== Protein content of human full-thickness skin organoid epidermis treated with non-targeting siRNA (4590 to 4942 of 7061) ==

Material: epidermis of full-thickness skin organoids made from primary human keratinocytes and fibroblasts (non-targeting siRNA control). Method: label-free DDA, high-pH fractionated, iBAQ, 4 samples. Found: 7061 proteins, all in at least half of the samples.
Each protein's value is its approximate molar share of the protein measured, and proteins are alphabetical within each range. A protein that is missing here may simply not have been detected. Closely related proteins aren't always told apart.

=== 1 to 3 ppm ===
- ABCB7 (Iron-sulfur clusters transporter ABCB7, mitochondrial) [O75027]
- ABHD17C (Alpha/beta hydrolase domain-containing protein 17C) [Q6PCB6]
- ABTB3 (Ankyrin repeat- and BTB/POZ domain-containing protein 3) [A6QL63]
- ACBD6 (Acyl-CoA-binding domain-containing protein 6) [Q9BR61]
- ACSL4 (Long-chain-fatty-acid--CoA ligase 4) [O60488]
- ADAM9 (Disintegrin and metalloproteinase domain-containing protein 9) [Q13443]
- ADAP2 (Arf-GAP with dual PH domain-containing protein 2) [Q9NPF8]
- AHCTF1 (Protein ELYS) [Q8WYP5]
- AHR (Aryl hydrocarbon receptor) [P35869]
- AKAP1 (A-kinase anchor protein 1, mitochondrial) [Q92667]
- ALG9 (Alpha-1,2-mannosyltransferase ALG9) [Q9H6U8]
- ANKRD17 (Ankyrin repeat domain-containing protein 17) [O75179]
- AP3M2 (AP-3 complex subunit mu-2) [P53677]
- AP4B1 (AP-4 complex subunit beta-1) [Q9Y6B7]
- AP5B1 (AP-5 complex subunit beta-1) [Q2VPB7]
- APH1A (Gamma-secretase subunit APH-1A) [Q96BI3]
- APIP (Methylthioribulose-1-phosphate dehydratase) [Q96GX9]
- ARHGAP8 (Rho GTPase-activating protein 8) [P85298]
- ARHGEF12 (Rho guanine nucleotide exchange factor 12) [Q9NZN5]
- ARHGEF18 (Rho guanine nucleotide exchange factor 18) [Q6ZSZ5]
- ARID1A (AT-rich interactive domain-containing protein 1A) [O14497]
- ARID1B (AT-rich interactive domain-containing protein 1B) [Q8NFD5]
- ATG4A (Cysteine protease ATG4A) [Q8WYN0]
- ATG9A (Autophagy-related protein 9A) [Q7Z3C6]
- ATL1 (Atlastin-1) [Q8WXF7]
- ATP6V0A2 (V-type proton ATPase 116 kDa subunit a 2) [Q9Y487]
- ATRN (Attractin) [O75882]
- ATXN2 (Ataxin-2) [Q99700]
- AVL9 (Late secretory pathway protein AVL9 homolog) [Q8NBF6]
- B3GNT8 (UDP-GlcNAc:betaGal beta-1,3-N-acetylglucosaminyltransferase 8) [Q7Z7M8]
- BAD (Bcl2-associated agonist of cell death) [Q92934]
- BCAM (Basal cell adhesion molecule) [P50895]
- BCAS1 (Breast carcinoma-amplified sequence 1) [O75363]
- BECN1 (Beclin-1) [Q14457]
- BGN (Biglycan) [P21810]
- BLTP3A (Bridge-like lipid transfer protein family member 3A) [Q6BDS2]
- BOK (Bcl-2-related ovarian killer protein) [Q9UMX3]
- BPIFC (BPI fold-containing family C protein) [Q8NFQ6]
- BRAP (BRCA1-associated protein) [Q7Z569]
- BRD4 (Bromodomain-containing protein 4) [O60885]
- BRI3BP (BRI3-binding protein) [Q8WY22]
- C2orf49 (Ashwin) [Q9BVC5]
- C7orf25 (UPF0415 protein C7orf25) [Q9BPX7]
- CA13 (Carbonic anhydrase 13) [Q8N1Q1]
- CAPN5 (Calpain-5) [O15484]
- CARD16 (Caspase recruitment domain-containing protein 16) [Q5EG05]
- CARD6 (Caspase recruitment domain-containing protein 6) [Q9BX69]
- CCDC120 (Coiled-coil domain-containing protein 120) [Q96HB5]
- CCDC43 (Coiled-coil domain-containing protein 43) [Q96MW1]
- CD276 (CD276 antigen) [Q5ZPR3]
- CDC123 (Translation initiation factor eIF2 assembly protein) [O75794]
- CDK4 (Cyclin-dependent kinase 4) [P11802]
- CDK7 (Cyclin-dependent kinase 7) [P50613]
- CDKN1A (Cyclin-dependent kinase inhibitor 1) [P38936]
- CDKN1B (Cyclin-dependent kinase inhibitor 1B) [P46527]
- CERS2 (Ceramide synthase 2) [Q96G23]
- CFB (Complement factor B) [Q864V9]
- CHKB (Choline/ethanolamine kinase) [Q9Y259]
- CIAO3 (Cytosolic iron-sulfur assembly component 3) [Q9H6Q4]
- CITED4 (Cbp/p300-interacting transactivator 4) [Q96RK1]
- CLDND1 (Claudin domain-containing protein 1) [Q9NY35]
- CNOT2 (CCR4-NOT transcription complex subunit 2) [Q9NZN8]
- CPQ (Carboxypeptidase Q) [Q9Y646]
- CPSF4L (Putative cleavage and polyadenylation specificity factor subunit 4-like protein) [A6NMK7]
- CPT1A (Carnitine O-palmitoyltransferase 1, liver isoform) [P50416]
- CRNKL1 (Crooked neck-like protein 1) [Q9BZJ0]
- CSNK1G3 (Casein kinase I isoform gamma-3) [Q9Y6M4]
- CTDP1 (RNA polymerase II subunit A C-terminal domain phosphatase) [Q9Y5B0]
- CWC22 (Pre-mRNA-splicing factor CWC22 homolog) [Q9HCG8]
- CYP2S1 (Cytochrome P450 2S1) [Q96SQ9]
- CYP4B1 (Cytochrome P450 4B1) [P13584]
- DAB2IP (Disabled homolog 2-interacting protein) [Q5VWQ8]
- DAXX (Death domain-associated protein 6) [Q9UER7]
- DCAF11 (DDB1- and CUL4-associated factor 11) [Q8TEB1]
- DCP1A (mRNA-decapping enzyme 1A) [Q9NPI6]
- DDX41 (Probable ATP-dependent RNA helicase DDX41) [Q9UJV9]
- DENND2D (DENN domain-containing protein 2D) [Q9H6A0]
- DGUOK (Deoxyguanosine kinase, mitochondrial) [Q16854]
- DHODH (Dihydroorotate dehydrogenase (quinone), mitochondrial) [Q02127]
- DHTKD1 (2-oxoadipate dehydrogenase complex component E1) [Q96HY7]
- DIAPH2 (Protein diaphanous homolog 2) [O60879]
- DMXL1 (DmX-like protein 1) [Q9Y485]
- DNAJB12 (DnaJ homolog subfamily B member 12) [Q9NXW2]
- DNAJB4 (DnaJ homolog subfamily B member 4) [Q9UDY4]
- DNAJC1 (DnaJ homolog subfamily C member 1) [Q96KC8]
- DNAJC2 (DnaJ homolog subfamily C member 2) [Q99543]
- DOCK1 (Dedicator of cytokinesis protein 1) [Q14185]
- DOCK6 (Dedicator of cytokinesis protein 6) [Q96HP0]
- DPCD (Protein DPCD) [Q9BVM2]
- DPH1 (2-(3-amino-3-carboxypropyl)histidine synthase subunit 1) [Q9BZG8]
- DPH2 (2-(3-amino-3-carboxypropyl)histidine synthase subunit 2) [Q9BQC3]
- DUSP7 (Dual specificity protein phosphatase 7) [Q16829]
- DYRK1A (Dual specificity tyrosine-phosphorylation-regulated kinase 1A) [Q13627]
- ENOSF1 (Mitochondrial enolase superfamily member 1) [Q7L5Y1]
- ENTPD5 (Nucleoside diphosphate phosphatase ENTPD5) [O75356]
- EPHX3 (Epoxide hydrolase 3) [Q9H6B9]
- ESRP2 (Epithelial splicing regulatory protein 2) [Q9H6T0]
- F13A1 (Coagulation factor XIII A chain) [P00488]
- FAM110C (Protein FAM110C) [Q1W6H9]
- Fam50a/Fam50b (Protein FAM50A) [Q9WV03]
- FASTKD2 (FAST kinase domain-containing protein 2, mitochondrial) [Q9NYY8]
- FCF1 (rRNA-processing protein FCF1 homolog) [Q9Y324]
- FHOD1 (FH1/FH2 domain-containing protein 1) [Q9Y613]
- FMO2 (Flavin-containing monooxygenase 2) [Q99518]
- FN3K (Fructosamine-3-kinase) [Q9H479]
- FNBP1L (Formin-binding protein 1-like) [Q5T0N5]
- FRRS1 (Ferric-chelate reductase 1) [Q6ZNA5]
- FRYL (Protein furry homolog-like) [O94915]
- FURIN (Furin) [P09958]
- GEMIN5 (Gem-associated protein 5) [Q8TEQ6]
- GGA3 (ADP-ribosylation factor-binding protein GGA3) [Q9NZ52]
- Gid4 (Glucose-induced degradation protein 4 homolog) [Q9CPY6]
- GIT2 (ARF GTPase-activating protein GIT2) [Q14161]
- GLMP (Glycosylated lysosomal membrane protein) [Q8WWB7]
- GLRX2 (Glutaredoxin-2, mitochondrial) [Q9NS18]
- GNL2 (Nucleolar GTP-binding protein 2) [Q13823]
- GNPTG (N-acetylglucosamine-1-phosphotransferase subunit gamma) [Q9UJJ9]
- GOLGA7B (Golgin subfamily A member 7B) [Q2TAP0]
- GPR89A/GPR89B (Golgi pH regulator A) [B7ZAQ6]
- GRAMD4 (GRAM domain-containing protein 4) [Q6IC98]
- GTF2E2 (Transcription initiation factor IIE subunit beta) [P29084]
- GTF2H4 (General transcription factor IIH subunit 4) [P60027]
- GUF1 (Translation factor GUF1, mitochondrial) [Q8N442]
- HDAC4 (Histone deacetylase 4) [P56524]
- HDAC8 (Histone deacetylase 8) [Q9BY41]
- HEPHL1 (Ferroxidase HEPHL1) [Q6MZM0]
- HMCES (Abasic site processing protein HMCES) [Q96FZ2]
- HMG20A (High mobility group protein 20A) [Q9NP66]
- HSCB (Iron-sulfur cluster co-chaperone protein HscB) [Q8IWL3]
- HSPA13 (Heat shock 70 kDa protein 13) [P48723]
- HYCC2 (Hyccin 2) [Q8IXS8]
- IDS (Iduronate 2-sulfatase) [P22304]
- IFIH1 (Interferon-induced helicase C domain-containing protein 1) [Q9BYX4]
- IGSF8 (Immunoglobulin superfamily member 8) [Q969P0]
- IL36A (Interleukin-36 alpha) [Q9UHA7]
- INTS11 (Integrator complex subunit 11) [Q5TA45]
- INTS3 (Integrator complex subunit 3) [Q68E01]
- INTS5 (Integrator complex subunit 5) [Q6P9B9]
- INTS6 (Integrator complex subunit 6) [Q9UL03]
- IP6K1 (Inositol hexakisphosphate kinase 1) [Q92551]
- IPO8 (Importin-8) [O15397]
- IREB2 (Iron-responsive element-binding protein 2) [P48200]
- IRF2BPL (Probable E3 ubiquitin-protein ligase IRF2BPL) [Q9H1B7]
- IRF3 (Interferon regulatory factor 3) [Q14653]
- ISY1 (Pre-mRNA-splicing factor ISY1 homolog) [Q9ULR0]
- ITPK1 (Inositol-tetrakisphosphate 1-kinase) [Q13572]
- JMJD4 (2-oxoglutarate and iron-dependent oxygenase JMJD4) [Q9H9V9]
- KCMF1 (E3 ubiquitin-protein ligase KCMF1) [Q9P0J7]
- KCTD10 (BTB/POZ domain-containing adapter for CUL3-mediated RhoA degradation protein 3) [Q9H3F6]
- KCTD9 (BTB/POZ domain-containing protein KCTD9) [Q7L273]
- KHNYN (Protein KHNYN) [O15037]
- KIF21A (Kinesin-like protein KIF21A) [Q7Z4S6]
- KRT3 (Keratin, type II cytoskeletal 3) [P12035]
- LARS2 (Leucine--tRNA ligase, mitochondrial) [Q15031]
- LIPK (Lipase member K) [Q5VXJ0]
- LNX1 (E3 ubiquitin-protein ligase LNX) [Q8TBB1]
- LRP1 (Prolow-density lipoprotein receptor-related protein 1) [Q07954]
- LRP10 (Low-density lipoprotein receptor-related protein 10) [Q7Z4F1]
- LRRC41 (Leucine-rich repeat-containing protein 41) [Q15345]
- MAN1B1 (Endoplasmic reticulum mannosyl-oligosaccharide 1,2-alpha-mannosidase) [Q9UKM7]
- MAP2K7 (Dual specificity mitogen-activated protein kinase kinase 7) [O14733]
- MAP3K20 (Mitogen-activated protein kinase kinase kinase 20) [Q9NYL2]
- MAPKAP1 (Target of rapamycin complex 2 subunit MAPKAP1) [Q9BPZ7]
- MBD1 (Methyl-CpG-binding domain protein 1) [Q9UIS9]
- MCUB (Calcium uniporter regulatory subunit MCUb, mitochondrial) [Q9NWR8]
- MECP2 (Methyl-CpG-binding protein 2) [P51608]
- MED10 (Mediator of RNA polymerase II transcription subunit 10) [Q9BTT4]
- MFN1 (Mitofusin-1) [Q8IWA4]
- MGAT4B (Alpha-1,3-mannosyl-glycoprotein 4-beta-N-acetylglucosaminyltransferase B) [Q9UQ53]
- MICAL1 ([F-actin]-monooxygenase MICAL1) [Q8TDZ2]
- MIF4GD (MIF4G domain-containing protein) [A9UHW6]
- MINDY3 (Ubiquitin carboxyl-terminal hydrolase MINDY-3) [Q4R528]
- MLYCD (Malonyl-CoA decarboxylase, mitochondrial) [O95822]
- MMP9 (Matrix metalloproteinase-9) [P14780]
- MMTAG2 (Multiple myeloma tumor-associated protein 2) [Q9BU76]
- MON1B (Vacuolar fusion protein MON1 homolog B) [Q7L1V2]
- MPG (DNA-3-methyladenine glycosylase) [P29372]
- MRPL27 (Large ribosomal subunit protein bL27m) [Q9P0M9]
- MRPL51 (Large ribosomal subunit protein mL51) [Q4U2R6]
- MSI2 (RNA-binding protein Musashi homolog 2) [Q96DH6]
- MST1R (Macrophage-stimulating protein receptor) [Q04912]
- MTHFR (Methylenetetrahydrofolate reductase (NADPH)) [P42898]
- MTM1 (Myotubularin) [Q13496]
- NATD1 (Protein NATD1) [Q8N6N6]
- NDUFAF5 (Arginine-hydroxylase NDUFAF5, mitochondrial) [Q5TEU4]
- NF2 (Merlin) [P59750]
- NFATC2IP (NFATC2-interacting protein) [Q8NCF5]
- NGDN (Neuroguidin) [Q8NEJ9]
- NHLRC3 (NHL repeat-containing protein 3) [Q5JS37]
- NIPAL4 (Magnesium transporter NIPA4) [Q0D2K0]
- NOL7 (U3 small nucleolar RNA-associated protein NOL7) [Q9UMY1]
- NT5C3B (7-methylguanosine phosphate-specific 5'-nucleotidase) [Q969T7]
- NT5DC2 (5'-nucleotidase domain-containing protein 2) [Q9H857]
- OASL (2'-5'-oligoadenylate synthase-like protein) [Q15646]
- OGFOD1 (Prolyl 3-hydroxylase OGFOD1) [Q8N543]
- OSBPL10 (Oxysterol-binding protein-related protein 10) [Q9BXB5]
- P3H1 (Prolyl 3-hydroxylase 1) [Q32P28]
- PAK1IP1 (p21-activated protein kinase-interacting protein 1) [Q9NWT1]
- PALD1 (Paladin) [Q9ULE6]
- PARS2 (Probable proline--tRNA ligase, mitochondrial) [Q7L3T8]
- PATL1 (Protein PAT1 homolog 1) [Q86TB9]
- PBLD (Phenazine biosynthesis-like domain-containing protein) [P30039]
- PBRM1 (Protein polybromo-1) [Q86U86]
- PEX1 (Peroxisomal ATPase PEX1) [O43933]
- PGAP4 (GPI-N-acetylgalactosamine transferase PGAP4) [Q9BRR3]
- PHACTR4 (Phosphatase and actin regulator 4) [Q8IZ21]
- PHAF1 (Phagosome assembly factor 1) [Q9BSU1]
- PHKA1 (Phosphorylase b kinase regulatory subunit alpha, skeletal muscle isoform) [P46020]
- PHLDB3 (Pleckstrin homology-like domain family B member 3) [Q6NSJ2]
- PHYHD1 (Phytanoyl-CoA dioxygenase domain-containing protein 1) [Q5SRE7]
- PICK1 (PRKCA-binding protein) [Q9NRD5]
- PIEZO1 (Piezo-type mechanosensitive ion channel component 1) [Q92508]
- PIGQ (Phosphatidylinositol N-acetylglucosaminyltransferase subunit Q) [Q9BRB3]
- PIGU (GPI-anchor transamidase component PIGU) [Q8CHJ0]
- PIK3C2A (Phosphatidylinositol 4-phosphate 3-kinase C2 domain-containing subunit alpha) [O00443]
- PKP4 (Plakophilin-4) [Q99569]
- PLAT (Tissue-type plasminogen activator) [P00750]
- PLEKHA6 (Pleckstrin homology domain-containing family A member 6) [Q9Y2H5]
- PNKP (Bifunctional polynucleotide phosphatase/kinase) [Q96T60]
- POLD2 (DNA polymerase delta subunit 2) [P49005]
- POLE3 (DNA polymerase epsilon subunit 3) [Q9NRF9]
- POLR3F (DNA-directed RNA polymerase III subunit RPC6) [Q9H1D9]
- PPP1R10 (Serine/threonine-protein phosphatase 1 regulatory subunit 10) [Q7YR38]
- PPP1R9B (Neurabin-2) [Q96SB3]
- PPP2R5B (Serine/threonine-protein phosphatase 2A 56 kDa regulatory subunit beta isoform) [Q15173]
- PPT2 (Lysosomal thioesterase PPT2) [Q9UMR5]
- PRKCH (Protein kinase C eta type) [P24723]
- PRORP (Mitochondrial ribonuclease P catalytic subunit) [O15091]
- PRRC2A (Protein PRRC2A) [P48634]
- PTDSS1 (Phosphatidylserine synthase 1) [P48651]
- PTPMT1 (Phosphatidylglycerophosphatase and protein-tyrosine phosphatase 1) [Q8WUK0]
- PUM2 (Pumilio homolog 2) [Q8TB72]
- QNG1 (Queuosine 5'-phosphate N-glycosylase/hydrolase) [Q5T6V5]
- QPCTL (Glutaminyl-peptide cyclotransferase-like protein) [Q9NXS2]
- QRSL1 (Glutamyl-tRNA(Gln) amidotransferase subunit A, mitochondrial) [Q9H0R6]
- RAB29 (Ras-related protein Rab-7L1) [O14966]
- RAB2B (Ras-related protein Rab-2B) [Q8WUD1]
- RALGAPA2 (Ral GTPase-activating protein subunit alpha-2) [Q2PPJ7]
- RASA4/RASA4B (Ras GTPase-activating protein 4) [O43374]
- RASSF5 (Ras association domain-containing protein 5) [Q8WWW0]
- RBFOX2 (RNA binding protein fox-1 homolog 2) [O43251]
- RBM5 (RNA-binding protein 5) [P52756]
- RBMS2 (RNA-binding motif, single-stranded-interacting protein 2) [Q15434]
- RFK (Riboflavin kinase) [Q969G6]
- RFT1 (Man(5)GlcNAc(2)-PP-dolichol translocation protein RFT1) [Q96AA3]
- RGP1 (RAB6A-GEF complex partner protein 2) [Q92546]
- RHBDD3 (Rhomboid domain-containing protein 3) [Q9Y3P4]
- RIOK1 (Serine/threonine-protein kinase RIO1) [Q9BRS2]
- RIOK2 (Serine/threonine-protein kinase RIO2) [Q9BVS4]
- RMND5A (E3 ubiquitin-protein transferase RMND5A) [Q9H871]
- RNASEL (2-5A-dependent ribonuclease) [Q05823]
- RNF149 (E3 ubiquitin-protein ligase RNF149) [Q8NC42]
- RNPEPL1 (Aminopeptidase RNPEPL1) [Q9HAU8]
- ROCK2 (Rho-associated protein kinase 2) [O75116]
- RPP40 (Ribonuclease P protein subunit p40) [O75818]
- RTF1 (RNA polymerase-associated protein RTF1 homolog) [Q92541]
- RTN4IP1 (NAD(P)H oxidoreductase RTN4IP1, mitochondrial) [Q8WWV3]
- S100A3 (Protein S100-A3) [P33764]
- SAMD4B (Protein Smaug homolog 2) [Q5PRF9]
- SC5D (Lathosterol oxidase) [O75845]
- SCLY (Selenocysteine lyase) [Q96I15]
- SDHC (Succinate dehydrogenase cytochrome b560 subunit, mitochondrial) [Q99643]
- SEC24D (Protein transport protein Sec24D) [O94855]
- SEPSECS (O-phosphoseryl-tRNA(Sec) selenium transferase) [Q9HD40]
- SERINC3 (Serine incorporator 3) [Q13530]
- SERPINE2 (Glia-derived nexin) [P07093]
- SH2D1B (SH2 domain-containing protein 1B) [O14796]
- SH3RF2 (E3 ubiquitin-protein ligase SH3RF2) [Q8TEC5]
- SH3YL1 (SH3 domain-containing YSC84-like protein 1) [Q96HL8]
- SIDT2 (SID1 transmembrane family member 2) [Q8NBJ9]
- SIKE1 (Suppressor of IKBKE 1) [Q9BRV8]
- SLC35E1 (Solute carrier family 35 member E1) [Q96K37]
- SLC38A5 (Sodium-coupled neutral amino acid transporter 5) [Q8WUX1]
- SLTM (SAFB-like transcription modulator) [Q9NWH9]
- SLX9 (Ribosome biogenesis protein SLX9 homolog) [Q9NSI2]
- SMPD2 (Sphingomyelin phosphodiesterase 2) [O60906]
- SORBS3 (Vinexin) [O60504]
- SOX9 (Transcription factor SOX-9) [P48436]
- SPAG1 (Sperm-associated antigen 1) [Q07617]
- SPAST (Spastin) [Q9UBP0]
- SPECC1L (Cytospin-A) [Q69YQ0]
- SPG7 (Mitochondrial inner membrane m-AAA protease component paraplegin) [Q9UQ90]
- STAG2 (Cohesin subunit SA-2) [Q8N3U4]
- Stk25 (Serine/threonine-protein kinase 25) [Q9Z2W1]
- STON2 (Stonin-2) [Q8WXE9]
- STS (Steryl-sulfatase) [P08842]
- SVIP (Small VCP/p97-interacting protein) [Q8NHG7]
- TAF9/TAF9B (Transcription initiation factor TFIID subunit 9) [Q16594]
- TANGO2 (Transport and Golgi organization protein 2 homolog) [Q6ICL3]
- TATDN3 (Deoxyribonuclease TATDN3) [Q17R31]
- TBC1D24 (TBC1 domain family member 24) [Q9ULP9]
- TBC1D5 (TBC1 domain family member 5) [Q92609]
- TBCEL (Tubulin-specific chaperone cofactor E-like protein) [Q5QJ74]
- TCF25 (Ribosome quality control complex subunit TCF25) [Q9BQ70]
- TEPSIN (AP-4 complex accessory subunit Tepsin) [Q96N21]
- TFB2M (Dimethyladenosine transferase 2, mitochondrial) [Q9H5Q4]
- TFCP2L1 (Transcription factor CP2-like protein 1) [Q9NZI6]
- THAP11 (THAP domain-containing protein 11) [Q96EK4]
- THEM5 (Acyl-coenzyme A thioesterase THEM5) [Q8N1Q8]
- THOC5 (THO complex subunit 5) [Q13769]
- THOC7 (THO complex subunit 7) [Q6I9Y2]
- TIA1 (Cytotoxic granule associated RNA binding protein TIA1) [P31483]
- TIMM21 (Mitochondrial import inner membrane translocase subunit Tim21) [Q9BVV7]
- TMCC3 (Transmembrane and coiled-coil domain protein 3) [Q9ULS5]
- TMEM120A (Transmembrane protein 120A) [Q9BXJ8]
- TMEM177 (Transmembrane protein 177) [Q53S58]
- TMEM201 (Transmembrane protein 201) [Q5SNT2]
- TMEM209 (Transmembrane protein 209) [Q96SK2]
- TMEM222 (Transmembrane protein 222) [Q9H0R3]
- TMEM63B (Mechanosensitive cation channel TMEM63B) [Q5T3F8]
- TMF1 (TATA element modulatory factor) [P82094]
- TMPRSS13 (Transmembrane protease serine 13) [Q9BYE2]
- TOX4 (TOX high mobility group box family member 4) [O94842]
- TP53BP1 (TP53-binding protein 1) [Q12888]
- TPRKB (EKC/KEOPS complex subunit TPRKB) [Q9Y3C4]
- TRAPPC10 (Trafficking protein particle complex subunit 10) [P48553]
- TRAPPC2B/TRAPPC2 (Trafficking protein particle complex subunit 2B) [P0DI82]
- TRIM65 (E3 ubiquitin-protein ligase TRIM65) [Q6PJ69]
- TRMT1 (tRNA (guanine(26)-N(2))-dimethyltransferase) [Q9NXH9]
- TRMT11 (tRNA (guanine(10)-N(2))-methyltransferase TRMT11) [Q7Z4G4]
- TRUB1 (Pseudouridylate synthase TRUB1) [Q8WWH5]
- TSC1 (Hamartin) [Q92574]
- TSPAN1 (Tetraspanin-1) [O60635]
- TSPAN3 (Tetraspanin-3) [O60637]
- TUSC2 (Tumor suppressor candidate 2) [O75896]
- TYRP1 (5,6-dihydroxyindole-2-carboxylic acid oxidase) [P17643]
- TYW5 (tRNA wybutosine-synthesizing protein 5) [A2RUC4]
- UBE2Q1 (Ubiquitin-conjugating enzyme E2 Q1) [Q7Z7E8]
- UBR7 (Putative E3 ubiquitin-protein ligase UBR7) [Q8N806]
- UQCC1 (Ubiquinol-cytochrome c reductase complex assembly factor 1) [Q9NVA1]
- URB2 (Unhealthy ribosome biogenesis protein 2 homolog) [Q14146]
- USP19 (Ubiquitin carboxyl-terminal hydrolase 19) [O94966]
- USP40 (Ubiquitin carboxyl-terminal hydrolase 40) [Q9NVE5]
- USP6NL (USP6 N-terminal-like protein) [Q92738]
- USP8 (Ubiquitin carboxyl-terminal hydrolase 8) [P40818]
- VANGL2 (Vang-like protein 2) [Q9ULK5]
- VCPKMT (Protein N-lysine methyltransferase METTL21D) [Q9H867]
- VMP1 (Vacuole membrane protein 1) [Q96GC9]
- WDR48 (WD repeat-containing protein 48) [Q8TAF3]
- WDR59 (GATOR2 complex protein WDR59) [Q6PJI9]
- WDR70 (WD repeat-containing protein 70) [Q9NW82]
- WDR81 (WD repeat-containing protein 81) [Q562E7]
- XIAP (E3 ubiquitin-protein ligase XIAP) [P98170]
- XRCC1 (DNA repair protein XRCC1) [P18887]
- XXYLT1 (Xyloside xylosyltransferase 1) [Q8NBI6]
- ZC3H14 (Zinc finger CCCH domain-containing protein 14) [Q6PJT7]
- ZC3HC1 (Zinc finger C3HC-type protein 1) [Q86WB0]
- ZCCHC8 (Zinc finger CCHC domain-containing protein 8) [Q6NZY4]
- ZGPAT (Zinc finger CCCH-type with G patch domain-containing protein) [Q8N5A5]
- ZNF622 (Cytoplasmic 60S subunit biogenesis factor ZNF622) [Q969S3]
- ZNHIT2 (Zinc finger HIT domain-containing protein 2) [Q9UHR6]
- ZNRF2 (E3 ubiquitin-protein ligase ZNRF2) [Q8NHG8]
- ZZEF1 (Zinc finger ZZ-type and EF-hand domain-containing protein 1) [O43149]